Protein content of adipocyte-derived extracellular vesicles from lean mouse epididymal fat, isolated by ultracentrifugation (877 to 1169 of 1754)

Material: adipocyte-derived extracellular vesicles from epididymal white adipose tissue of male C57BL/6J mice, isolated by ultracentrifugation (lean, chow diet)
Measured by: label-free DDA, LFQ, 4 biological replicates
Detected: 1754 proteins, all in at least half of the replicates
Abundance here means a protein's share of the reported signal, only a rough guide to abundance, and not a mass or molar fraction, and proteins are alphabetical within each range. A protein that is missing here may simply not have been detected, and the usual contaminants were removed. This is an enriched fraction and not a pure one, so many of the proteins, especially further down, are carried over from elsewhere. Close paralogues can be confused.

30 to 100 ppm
Abca9, ATP-binding cassette sub-family A member 9  usual location: membrane
Abcb6, ATP-binding cassette sub-family B member 6  usual location: cell membrane and mitochondrion
Abcc1, Multidrug resistance-associated protein 1  usual location: cell membrane and basolateral cell membrane
Abcd3, ATP-binding cassette sub-family D member 3  usual location: peroxisome
Acads, Short-chain specific acyl-CoA dehydrogenase, mitochondrial  usual location: mitochondrion
Acat1, Acetyl-CoA acetyltransferase, mitochondrial  usual location: mitochondrion
Acly, ATP-citrate synthase  usual location: cytoplasm and cytosol
Acsl5, Long-chain-fatty-acid--CoA ligase 5  usual location: mitochondrion and endoplasmic reticulum
Actn1, Alpha-actinin-1  usual location: cytoplasm and cytoskeleton
Actr2, Actin-related protein 2  usual location: cytoplasm and cytoskeleton
Adgrg2, Adhesion G-protein coupled receptor G2  usual location: apical cell membrane
Adh1, Alcohol dehydrogenase 1  usual location: cytoplasm
Agt, Angiotensinogen  usual location: secreted
Aifm2, Ferroptosis suppressor protein 1  usual location: lipid droplet and cell membrane
Aldh3b1, Aldehyde dehydrogenase family 3 member B1  usual location: cell membrane
Alox15, Polyunsaturated fatty acid lipoxygenase ALOX15  usual location: cytoplasm and cytosol
Alox5, Polyunsaturated fatty acid 5-lipoxygenase  usual location: cytoplasm and nucleus
Ap1b1, AP-1 complex subunit beta-1  usual location: cytoplasmic vesicle and clathrin-coated vesicle membrane
Ap2a2, AP-2 complex subunit alpha-2  usual location: cell membrane and membrane
Ap2m1, AP-2 complex subunit mu  usual location: cell membrane and membrane
Ap2s1, AP-2 complex subunit sigma  usual location: cell membrane and membrane
Apool, MICOS complex subunit Mic27  usual location: mitochondrion
Arf4, ADP-ribosylation factor 4  usual location: Golgi and membrane
Arpc1b, Actin-related protein 2/3 complex subunit 1B  usual location: cytoplasm and cytoskeleton
Arpc3, Actin-related protein 2/3 complex subunit 3  usual location: cytoplasm and cytoskeleton
Asah1, Acid ceramidase  usual location: lysosome and secreted
Atp13a1, Endoplasmic reticulum transmembrane helix translocase  usual location: endoplasmic reticulum
Atp1b1, Sodium/potassium-transporting ATPase subunit beta-1  usual location: cell membrane and apical cell membrane
Atp2b1, Plasma membrane calcium-transporting ATPase 1  usual location: cell membrane and basolateral cell membrane
Atp6v1c1, V-type proton ATPase subunit C 1  usual location: cytoplasmic vesicle and secretory vesicle
Atp6v1f, V-type proton ATPase subunit F  usual location: cytoplasmic vesicle and secretory vesicle
Atp6v1h, V-type proton ATPase subunit H  usual location: cytoplasmic vesicle and clathrin-coated vesicle membrane
Atp7a, Copper-transporting ATPase 1  usual location: Golgi and cell membrane
B4galt1, Beta-1,4-galactosyltransferase 1  usual location: Golgi and cell membrane
Bcam, Basal cell adhesion molecule  usual location: cell membrane
Blmh, Bleomycin hydrolase  usual location: cytoplasm and cytoplasmic granule
Blvrb, Flavin reductase (NADPH)  usual location: cytoplasm
Ca2, Carbonic anhydrase 2  usual location: cytoplasm and cell membrane
Cacna2d1, Voltage-dependent calcium channel subunit alpha-2/delta-1  usual location: membrane and cell membrane
Cand1, Cullin-associated NEDD8-dissociated protein 1  usual location: cytoplasm and nucleus
Capza2, F-actin-capping protein subunit alpha-2
Cct6a, T-complex protein 1 subunit zeta  usual location: cytoplasm
Cct7, T-complex protein 1 subunit eta  usual location: cytoplasm
Cd48, CD48 antigen  usual location: cell membrane and membrane raft
Cd5l, CD5 antigen-like  usual location: secreted and cytoplasm
Cers4, Ceramide synthase 4  usual location: endoplasmic reticulum
Clptm1, Putative lipid scramblase CLPTM1  usual location: membrane
Clu, Clusterin  usual location: secreted and nucleus
Cntfr, Ciliary neurotrophic factor receptor subunit alpha  usual location: cell membrane
Colgalt1, Procollagen galactosyltransferase 1  usual location: endoplasmic reticulum
Cpt1a, Carnitine O-palmitoyltransferase 1, liver isoform  usual location: mitochondrion
Crat, Carnitine O-acetyltransferase  usual location: endoplasmic reticulum and peroxisome
Cyp51a1, Lanosterol 14-alpha demethylase  usual location: endoplasmic reticulum and microsome membrane
Dbt, Lipoamide acyltransferase component of branched-chain alpha-keto acid dehydrogenase complex, mitochondrial  usual location: mitochondrion
Dcakd, Dephospho-CoA kinase domain-containing protein
Ddb1, DNA damage-binding protein 1  usual location: cytoplasm and nucleus
Ddx5/Ddx17, Probable ATP-dependent RNA helicase DDX5  usual location: nucleus and nucleolus
Dhrs3, Short-chain dehydrogenase/reductase 3  usual location: membrane
Dhrs4, Dehydrogenase/reductase SDR family member 4  usual location: peroxisome
Dnaja1, DnaJ homolog subfamily A member 1  usual location: membrane and cytoplasm
Dnajc1, DnaJ homolog subfamily C member 1  usual location: endoplasmic reticulum and nucleus
Dpagt1, UDP-N-acetylglucosamine--dolichyl-phosphate N-acetylglucosaminephosphotransferase  usual location: endoplasmic reticulum
Efemp1, EGF-containing fibulin-like extracellular matrix protein 1  usual location: secreted and extracellular space
Ehhadh, Peroxisomal bifunctional enzyme  usual location: peroxisome
Elmod2, ELMO domain-containing protein 2
Ezr, Ezrin  usual location: apical cell membrane and cell projection
F3, Tissue factor  usual location: membrane
Fcgbpl1, Mucin-2
Fh, Fumarate hydratase, mitochondrial  usual location: mitochondrion and cytoplasm
Fn1, Fibronectin  usual location: secreted and extracellular space
Gatd3, Glutamine amidotransferase-like class 1 domain-containing protein 3, mitochondrial  usual location: mitochondrion
Get1, Guided entry of tail-anchored proteins factor 1  usual location: endoplasmic reticulum
Ggt1, Glutathione hydrolase 1 proenzyme  usual location: cell membrane
Glb1, Beta-galactosidase  usual location: lysosome
Gnai3, Guanine nucleotide-binding protein G(i) subunit alpha-3  usual location: cytoplasm and cell membrane
Gnao1, Guanine nucleotide-binding protein G(o) subunit alpha  usual location: cell membrane and membrane
Gnb4, Guanine nucleotide-binding protein subunit beta-4
Gnptab, N-acetylglucosamine-1-phosphotransferase subunits alpha/beta  usual location: Golgi
Gpat4, Glycerol-3-phosphate acyltransferase 4  usual location: endoplasmic reticulum
Gpi, Glucose-6-phosphate isomerase  usual location: cytoplasm and secreted
Gpr107, Protein GPR107  usual location: cell membrane and Golgi
Gsta3, Glutathione S-transferase A3  usual location: cytoplasm
Gstk1, Glutathione S-transferase kappa 1  usual location: mitochondrion
Gstm2/Gstm7, Glutathione S-transferase Mu 2  usual location: cytoplasm
Gstm5, Glutathione S-transferase Mu 5  usual location: cytoplasm
Gstt1, Glutathione S-transferase theta-1  usual location: cytoplasm and nucleus
Gtpbp4, GTP-binding protein 4  usual location: nucleus and nucleolus
H3c2, Histone H3.2  usual location: nucleus and chromosome
Hacd3, Very-long-chain (3R)-3-hydroxyacyl-CoA dehydratase 3  usual location: endoplasmic reticulum
Heph, Hephaestin  usual location: basolateral cell membrane
Hfe, Hereditary hemochromatosis protein homolog  usual location: cell membrane
Hibch, 3-hydroxyisobutyryl-CoA hydrolase, mitochondrial  usual location: mitochondrion
Hmox2, Heme oxygenase 2  usual location: microsome membrane and endoplasmic reticulum
Hspb1, Heat shock protein beta-1  usual location: cytoplasm and nucleus
Htra1, Serine protease HTRA1  usual location: cell membrane and secreted
Idh3b, Isocitrate dehydrogenase
Ifngr1, Interferon gamma receptor 1  usual location: cell membrane
Ikbip, Inhibitor of nuclear factor kappa-B kinase-interacting protein  usual location: endoplasmic reticulum
Iqgap1, Ras GTPase-activating-like protein IQGAP1  usual location: cell membrane and nucleus
Itfg1, T-cell immunomodulatory protein  usual location: secreted and membrane
Itga2, Integrin alpha-2  usual location: membrane
Itga2b, Integrin alpha-IIb  usual location: membrane
Kpnb1, Importin subunit beta-1  usual location: cytoplasm and nucleus
Letmd1, LETM1 domain-containing protein 1  usual location: mitochondrion and nucleus
Lmna, Prelamin-A/C  usual location: nucleus and nucleoplasm
Lrrn4, Leucine-rich repeat neuronal protein 4  usual location: membrane
Ltbp1, Latent-transforming growth factor beta-binding protein 1  usual location: secreted and extracellular space
Ltc4s, Leukotriene C4 synthase  usual location: nucleus and endoplasmic reticulum
Masp2, Mannan-binding lectin serine protease 2  usual location: secreted
Mcpt4, Mast cell protease 4
Me1, NADP-dependent malic enzyme  usual location: cytoplasm
Mest, Mesoderm-specific transcript protein  usual location: endoplasmic reticulum
Mgat2, Alpha-1,6-mannosyl-glycoprotein 2-beta-N-acetylglucosaminyltransferase  usual location: Golgi
Mmgt1, ER membrane protein complex subunit 5  usual location: endoplasmic reticulum and Golgi
Mmut, Methylmalonyl-CoA mutase, mitochondrial  usual location: mitochondrion and cytoplasm
Mrps23, Small ribosomal subunit protein mS23  usual location: mitochondrion
Mrps6, Small ribosomal subunit protein bS6m  usual location: mitochondrion
Mtnd5, NADH-ubiquinone oxidoreductase chain 5  usual location: mitochondrion
Mtx2, Metaxin-2  usual location: mitochondrion
Mydgf, Myeloid-derived growth factor  usual location: secreted and endoplasmic reticulum
Mylk, Myosin light chain kinase, smooth muscle  usual location: cytoplasm and cell projection
Myo1d, Unconventional myosin-Id  usual location: cytoplasm and perikaryon
Nagpa, N-acetylglucosamine-1-phosphodiester alpha-N-acetylglucosaminidase  usual location: Golgi
Nap1l1, Nucleosome assembly protein 1-like 1  usual location: nucleus and cytoplasm
Napepld, N-acyl-phosphatidylethanolamine-hydrolyzing phospholipase D  usual location: Golgi and early endosome membrane
Naxd, ATP-dependent (S)-NAD(P)H-hydrate dehydratase  usual location: mitochondrion
Ncam1, Neural cell adhesion molecule 1  usual location: cell membrane
Nceh1, Neutral cholesterol ester hydrolase 1  usual location: cell membrane and microsome
Ndufa11, NADH dehydrogenase [ubiquinone] 1 alpha subcomplex subunit 11  usual location: mitochondrion
Ndufb7, NADH dehydrogenase [ubiquinone] 1 beta subcomplex subunit 7  usual location: mitochondrion
Ndufs7, NADH dehydrogenase [ubiquinone] iron-sulfur protein 7, mitochondrial  usual location: mitochondrion
Nherf1, Na(+)/H(+) exchange regulatory cofactor NHE-RF1  usual location: cytoplasm and apical cell membrane
Ormdl2, ORM1-like protein 2  usual location: endoplasmic reticulum
P2rx4, P2X purinoceptor 4  usual location: cell membrane and lysosome
P4ha1, Prolyl 4-hydroxylase subunit alpha-1  usual location: endoplasmic reticulum
Pdgfrb, Platelet-derived growth factor receptor beta  usual location: cell membrane and cytoplasmic vesicle
Pfn1, Profilin-1  usual location: cytoplasm and cytoskeleton
Pgap1, GPI inositol-deacylase  usual location: endoplasmic reticulum
Pgd, 6-phosphogluconate dehydrogenase, decarboxylating  usual location: cytoplasm
Pgk1, Phosphoglycerate kinase 1  usual location: cytoplasm and cytosol
Plxdc2, Plexin domain-containing protein 2  usual location: membrane
Pnp, Purine nucleoside phosphorylase  usual location: cytoplasm
Pnpla2, Patatin-like phospholipase domain-containing protein 2  usual location: lipid droplet and cell membrane
Ppp2r1a, Serine/threonine-protein phosphatase 2A 65 kDa regulatory subunit A alpha isoform  usual location: cytoplasm and nucleus
Ppp2r5a, Serine/threonine-protein phosphatase 2A 56 kDa regulatory subunit alpha isoform  usual location: cytoplasm and nucleus
Prdx2, Peroxiredoxin-2  usual location: cytoplasm
Prg2, Bone marrow proteoglycan  usual location: secreted
Psmb4, Proteasome subunit beta type-4  usual location: cytoplasm and nucleus
Psmb7, Proteasome subunit beta type-7  usual location: cytoplasm and nucleus
Psmd3, 26S proteasome non-ATPase regulatory subunit 3
Pvalb, Parvalbumin alpha
Qpctl, Glutaminyl-peptide cyclotransferase-like protein  usual location: Golgi
Rab2a, Ras-related protein Rab-2A  usual location: endoplasmic reticulum and melanosome
Rab5c, Ras-related protein Rab-5C  usual location: cell membrane and early endosome membrane
Rab6a/Rab6b, Ras-related protein Rab-6A  usual location: Golgi and cytoplasmic vesicle
Rack1, Small ribosomal subunit protein RACK1  usual location: cell membrane and cytoplasm
Rala, Ras-related protein Ral-A  usual location: cell membrane and cleavage furrow
Ralb, Ras-related protein Ral-B  usual location: cell membrane and midbody
Rpl36a, Large ribosomal subunit protein eL42  usual location: cytoplasm
RTRAF, RNA transcription, translation and transport factor protein  usual location: nucleus and cytoplasm
Septin7, Septin-7  usual location: cytoplasm and chromosome
Septin8, Septin-8  usual location: cytoplasm and cytoskeleton
Sfxn3, Sideroflexin-3  usual location: mitochondrion
Sgcb, Beta-sarcoglycan  usual location: cell membrane and sarcolemma
Sgce, Epsilon-sarcoglycan  usual location: cell membrane and sarcolemma
Sidt2, SID1 transmembrane family member 2  usual location: lysosome and cell membrane
Slc2a8, Solute carrier family 2, facilitated glucose transporter member 8  usual location: cell membrane and cytoplasmic vesicle membrane
Slc33a1, Acetyl-coenzyme A transporter 1  usual location: endoplasmic reticulum
Slc4a1, Band 3 anion transport protein  usual location: cell membrane and basolateral cell membrane
Snap23, Synaptosomal-associated protein 23  usual location: cell membrane and synapse
Sqor, Sulfide:quinone oxidoreductase, mitochondrial  usual location: mitochondrion
Srpra, Signal recognition particle receptor subunit alpha  usual location: endoplasmic reticulum
Stx18, Syntaxin-18  usual location: endoplasmic reticulum and Golgi
Stx2, Syntaxin-2  usual location: membrane
Sumf2, Inactive C-alpha-formylglycine-generating enzyme 2  usual location: endoplasmic reticulum
Sun2, SUN domain-containing protein 2  usual location: nucleus and endosome membrane
Syvn1, E3 ubiquitin-protein ligase synoviolin  usual location: endoplasmic reticulum
Tapbpl, Tapasin-related protein  usual location: cell membrane and endoplasmic reticulum
Tapt1, Transmembrane anterior posterior transformation protein 1  usual location: cytoplasm and cytoskeleton
Them6, Protein THEM6  usual location: secreted
Tkt, Transketolase
Tln1, Talin-1  usual location: cell projection and ruffle membrane
Tmem9b, Transmembrane protein 9B  usual location: lysosome and early endosome membrane
Tmppe, Transmembrane protein with metallophosphoesterase domain
Tpp2, Tripeptidyl-peptidase 2  usual location: cytoplasm and nucleus
Tpst2, Protein-tyrosine sulfotransferase 2  usual location: Golgi
Trappc11, Trafficking protein particle complex subunit 11  usual location: Golgi
Trappc6b, Trafficking protein particle complex subunit 6B  usual location: Golgi and endoplasmic reticulum
Trpv2, Transient receptor potential cation channel subfamily V member 2  usual location: cell membrane and cytoplasm
Tst, Thiosulfate sulfurtransferase  usual location: mitochondrion
Txndc15, Thioredoxin domain-containing protein 15  usual location: cell projection and cilium membrane
Utrn, Utrophin
Vapb, Vesicle-associated membrane protein-associated protein B  usual location: endoplasmic reticulum
Vsir, V-type immunoglobulin domain-containing suppressor of T-cell activation  usual location: cell membrane
Vti1b, Vesicle transport through interaction with t-SNAREs homolog 1B  usual location: early endosome membrane and late endosome membrane
Xdh, Xanthine dehydrogenase/oxidase  usual location: cytoplasm and peroxisome
Yipf6, Protein YIPF6  usual location: Golgi
Ywhag, 14-3-3 protein gamma  usual location: cytoplasm and cytosol

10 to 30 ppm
Aaas, Aladin  usual location: nucleus and nuclear pore complex
Acad9, Complex I assembly factor ACAD9, mitochondrial  usual location: mitochondrion
Acp5, Tartrate-resistant acid phosphatase type 5  usual location: lysosome
Agmo, Alkylglycerol monooxygenase  usual location: endoplasmic reticulum
Alg11, GDP-Man:Man(3)GlcNAc(2)-PP-Dol alpha-1,2-mannosyltransferase  usual location: endoplasmic reticulum
Ambp, Protein AMBP  usual location: secreted and endoplasmic reticulum
Arf6, ADP-ribosylation factor 6  usual location: cytoplasm and cytosol
Arhgdia, Rho GDP-dissociation inhibitor 1  usual location: cytoplasm
Atp6v1d, V-type proton ATPase subunit D  usual location: membrane and cytoplasmic vesicle
B3gat3, Galactosylgalactosylxylosylprotein 3-beta-glucuronosyltransferase 3  usual location: Golgi
Bfar, Bifunctional apoptosis regulator  usual location: endoplasmic reticulum
Cap1, Adenylyl cyclase-associated protein 1  usual location: cell membrane
Capn5, Calpain-5
Cct8, T-complex protein 1 subunit theta  usual location: cytoplasm and cytoskeleton
Ckb, Creatine kinase B-type  usual location: cytoplasm and cytosol
Clec2d/Clec2g, C-type lectin domain family 2 member D  usual location: cell membrane
Clta, Clathrin light chain A  usual location: cytoplasmic vesicle membrane and membrane
Col4a5
Copg1, Coatomer subunit gamma-1  usual location: cytoplasm and cytosol
Crisp1, Cysteine-rich secretory protein 1  usual location: cytoplasmic vesicle and secretory vesicle
Ctnnd1, Catenin delta-1  usual location: cell junction and adherens junction
Dipk2a, Divergent protein kinase domain 2A  usual location: Golgi and cytoplasmic vesicle
Dld, Dihydrolipoyl dehydrogenase, mitochondrial  usual location: mitochondrion and nucleus
Dnase1l1, Deoxyribonuclease-1-like 1  usual location: endoplasmic reticulum
Edem3, ER degradation-enhancing alpha-mannosidase-like protein 3  usual location: endoplasmic reticulum
Eif4a1/Eif4a2, Eukaryotic initiation factor 4A-I  usual location: cytoplasm and perinuclear region
Emc10, ER membrane protein complex subunit 10  usual location: secreted and endoplasmic reticulum
Enpp3, Ectonucleotide pyrophosphatase/phosphodiesterase family member 3  usual location: cell membrane and apical cell membrane
Enpp5, Ectonucleotide pyrophosphatase/phosphodiesterase family member 5  usual location: secreted and membrane
Extl2, Exostosin-like 2  usual location: endoplasmic reticulum
Fbn2, Fibrillin-2  usual location: secreted and extracellular space
Fkbp11, Peptidyl-prolyl cis-trans isomerase FKBP11  usual location: membrane
Flnb, Filamin-B  usual location: cytoplasm and cell cortex
Ggcx, Vitamin K-dependent gamma-carboxylase  usual location: endoplasmic reticulum
Gusb, Beta-glucuronidase  usual location: lysosome and endoplasmic reticulum
Gys1, Glycogen [starch] synthase, muscle
Hacl1, 2-hydroxyacyl-CoA lyase 1  usual location: peroxisome
Hsdl2, Hydroxysteroid dehydrogenase-like protein 2  usual location: peroxisome and mitochondrion
Itpr1, Inositol 1,4,5-trisphosphate-gated calcium channel ITPR1  usual location: endoplasmic reticulum and cytoplasmic vesicle
Itpr2, Inositol 1,4,5-trisphosphate-gated calcium channel ITPR2  usual location: endoplasmic reticulum and cytoplasmic vesicle
Kiaa2013, Uncharacterized protein KIAA2013  usual location: membrane
Lcp1, Plastin-2  usual location: cytoplasm and cytoskeleton
Letm1, Mitochondrial proton/calcium exchanger protein  usual location: mitochondrion
Lin7c/Lin7a, Protein lin-7 homolog C  usual location: cell membrane and basolateral cell membrane
Loxl1, Lysyl oxidase homolog 1  usual location: secreted and extracellular space
Ltbp3, Latent-transforming growth factor beta-binding protein 3  usual location: secreted and extracellular space
Man2b1, Lysosomal alpha-mannosidase  usual location: lysosome
Mrps28, Small ribosomal subunit protein bS1m  usual location: mitochondrion
Mrps34, Small ribosomal subunit protein mS34  usual location: mitochondrion
Myo5a, Unconventional myosin-Va
Naga, Alpha-N-acetylgalactosaminidase  usual location: lysosome
Nckap1, Nck-associated protein 1  usual location: cell membrane and cell projection
Ndufa5, NADH dehydrogenase [ubiquinone] 1 alpha subcomplex subunit 5  usual location: mitochondrion
P2rx1, P2X purinoceptor 1  usual location: cell membrane
Pabpc1, Polyadenylate-binding protein 1  usual location: cytoplasm and stress granule
Pbxip1, Pre-B-cell leukemia transcription factor-interacting protein 1  usual location: cytoplasm and cytoskeleton
Pdia5, Protein disulfide-isomerase A5  usual location: endoplasmic reticulum
Phgdh, D-3-phosphoglycerate dehydrogenase
Pi4k2a, Phosphatidylinositol 4-kinase type 2-alpha  usual location: Golgi and membrane raft
Plbd2, Putative phospholipase B-like 2  usual location: lysosome
Pofut2, GDP-fucose protein O-fucosyltransferase 2  usual location: endoplasmic reticulum and Golgi
Postn, Periostin  usual location: Golgi and secreted
Ppl, Periplakin  usual location: cell junction and desmosome
Ppp1ca, Serine/threonine-protein phosphatase PP1-alpha catalytic subunit  usual location: cytoplasm and nucleus
Prkar2b, cAMP-dependent protein kinase type II-beta regulatory subunit  usual location: cytoplasm and cell membrane
Ptprc, Receptor-type tyrosine-protein phosphatase C  usual location: cell membrane and membrane raft
Q91WE4, UPF0729 protein C18orf32 homolog  usual location: endoplasmic reticulum and lipid droplet
Rab7a, Ras-related protein Rab-7a  usual location: cytoplasmic vesicle and phagosome membrane
Rab8b, Ras-related protein Rab-8B  usual location: cell membrane and cytoplasmic vesicle
Rbp4, Retinol-binding protein 4  usual location: secreted
Rragc/Rragd, Ras-related GTP-binding protein C  usual location: cytoplasm and nucleus
S100a16, Protein S100-A16  usual location: nucleus and nucleolus
Sccpdh, Saccharopine dehydrogenase-like oxidoreductase
Serpinb6, Serpin B6  usual location: cytoplasm
Slc29a3, Equilibrative nucleoside transporter 3  usual location: lysosome and late endosome membrane
Slc37a4, Solute carrier family 37 (Glucose-6-phosphate transporter), member 4
Slc39a7, Zinc transporter SLC39A7  usual location: endoplasmic reticulum and Golgi
Slc7a10, Asc-type amino acid transporter 1  usual location: cell membrane
Sntb2, Beta-2-syntrophin  usual location: membrane and cytoplasmic vesicle
Sptlc1, Serine palmitoyltransferase 1  usual location: endoplasmic reticulum
Stab1, Stabilin-1  usual location: membrane
Stxbp3, Syntaxin-binding protein 3  usual location: cytoplasm and cytosol
Sumf1, Formylglycine-generating enzyme  usual location: endoplasmic reticulum
Surf1, Surfeit locus protein 1  usual location: mitochondrion
Tap2, Antigen peptide transporter 2  usual location: endoplasmic reticulum
Tm2d3, TM2 domain-containing protein 3  usual location: membrane
Tmem143, Transmembrane protein 143  usual location: membrane
Tmtc3, Protein O-mannosyl-transferase TMTC3  usual location: membrane and endoplasmic reticulum
Trarg1, Trafficking regulator of GLUT4 1  usual location: cell membrane and endomembrane system
Ttyh2, Protein tweety homolog 2  usual location: cell membrane
Ugp2, UTP--glucose-1-phosphate uridylyltransferase  usual location: cytoplasm
Use1, Vesicle transport protein USE1  usual location: endoplasmic reticulum
Usp9x, Ubiquitin carboxyl-terminal hydrolase 9X  usual location: cytoplasm and cytosol
Wfs1, Wolframin  usual location: endoplasmic reticulum and cytoplasmic vesicle
Ywhaq, 14-3-3 protein theta  usual location: cytoplasm